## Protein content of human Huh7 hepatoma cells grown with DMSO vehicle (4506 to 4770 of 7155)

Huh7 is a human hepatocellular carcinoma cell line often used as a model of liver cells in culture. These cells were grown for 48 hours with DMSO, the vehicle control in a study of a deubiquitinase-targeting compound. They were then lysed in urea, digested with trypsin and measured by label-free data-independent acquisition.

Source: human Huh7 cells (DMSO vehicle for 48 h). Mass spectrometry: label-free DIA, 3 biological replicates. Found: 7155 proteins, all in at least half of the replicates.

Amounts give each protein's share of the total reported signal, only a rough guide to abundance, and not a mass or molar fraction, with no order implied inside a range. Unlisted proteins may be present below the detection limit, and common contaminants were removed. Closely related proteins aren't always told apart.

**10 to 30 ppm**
• ABCC2
• ABHD12
• ACOT11
• ACTR5
• ACVR1
• ADCY3
• AFF4
• ANAPC15
• ANAPC5
• ANO1
• APOOL
• ARAF
• ARAP1
• ARHGAP8
• ARHGEF12
• ARID1B
• ASB6
• ATG16L1
• ATP11C
• ATRIP
• AURKB
• BAG5
• BAX
• BICD2
• C2orf49
• CACUL1
• CARMIL2
• CBR3
• CCNY
• CD320
• CDC20
• CDC42BPB
• CDCA8
• CDK5RAP2
• CDK6
• CDKN1C
• CDS1
• CDS2
• CDYL
• CEP170B
• CETN2
• CHCHD5
• CHD8
• CHURC1
• CIB1
• CKS1B
• CLCN3
• CLMN
• CLYBL
• COASY
• COG2
• COMMD3
• COMMD4
• COMMD6
• COMTD1
• COQ5
• COQ8B
• COX19
• CPNE2
• CST6
• CTHRC1
• CUX1
• CYB5R4
• CYP2S1
• CYTH1
• DAP
• DAXX
• DCTN5
• DDHD1
• DERA
• DGKA
• DGKE
• DHX32
• DHX57
• DNAJC1
• DUS1L
• DVL1
• EFNB1
• EGLN1
• EIF1AD
• EIF4G3
• ELL
• ENGASE
• EPN2
• ERGIC2
• EXOC1
• FAH
• FHOD1
• FOSL1
• FZD2
• GCAT
• GEMIN7
• GNL3L
• GOLT1B
• GON7
• GRIPAP1
• GRPEL2
• GSDME
• GSTO2
• GTPBP1
• HAUS4
• HDHD3
• HERC2
• HMCES
• HMG20A
• INCENP
• INPP4B
• INPP5K
• INTS7
• IPO8
• IRS1
• ITPK1
• JCAD
• JMY
• KCTD14
• KDM1B
• KIAA0319L
• KIF21A
• KIFAP3
• LAGE3
• LENG8
• LIPA
• LPCAT4
• LPGAT1
• LRCH3
• LRP8
• LRRC8A
• MAD2L2
• MAPK13
• MAX
• MCCC1
• MEAK7
• MED16
• MED17
• MED21
• MGRN1
• MIA2
• MICU2
• MKLN1
• MLLT1
• MON2
• MRFAP1
• MRPL30
• MSI1
• MTARC2
• MTERF3
• MTO1
• MYO5A
• NABP2
• NAGLU
• NAGPA
• NBN
• NFRKB
• NKAP
• NOL8
• NR2C2
• NSD2
• NSD3
• NSMCE4A
• NUMBL
• NUSAP1
• NVL
• OSBPL6
• P3H4
• PCGF2
• PCIF1
• PCLAF
• PGM2L1
• PHF10
• PHLDB1
• PHPT1
• PIGO
• PIK3R4
• PKP4
• PLEK2
• PLEKHA5
• POLE2
• POLR3E
• POMGNT2
• POU2F1
• PPCDC
• PPIL2
• PPP1R35
• PPP6R1
• PREPL
• PSMG3
• PYGO2
• QTRT1
• RAB38
• RAB8B
• RAF1
• RANBP10
• RANBP9
• RAPGEF2
• RBM7
• RCC1L
• RECQL5
• RETREG2
• RGPD5
• ROR2
• RPL26L1
• RPUSD3
• RSRC2
• S100A16
• SCML2
• SH3BP4
• SLC11A2
• SLC25A15
• SLC30A5
• SLC30A6
• SLC35F6
• SMARCAL1
• SMARCD1
• SNX17
• SNX30
• SPAG7
• SPC25
• SPRYD4
• STAU2
• STING1
• STK4
• STXBP3
• SYS1
• SZRD1
• TACC3
• TAOK1
• TAOK2
• TBC1D24
• TEAD3
• THOC5
• TLE1
• TMBIM1
• TMEM126B
• TMEM192
• TMEM87B
• TNFRSF21
• TNRC6B
• TOP3A
• TOP3B
• TOR1A
• TPRN
• TRAPPC5
• TRIM11
• TRMT61A
• TRUB2
• TSPAN6
• TTC38
• TTF1
• UBE2J1
• UBE2L6
• UBE2R2
• UBL7
• UNK
• UPF3B
• USP16
• USP47
• VTI1B
• WASF1
• WASHC5
• WDFY1
• WDR4
• WDR89
• WNK1
• ZC3H4
• ZNF292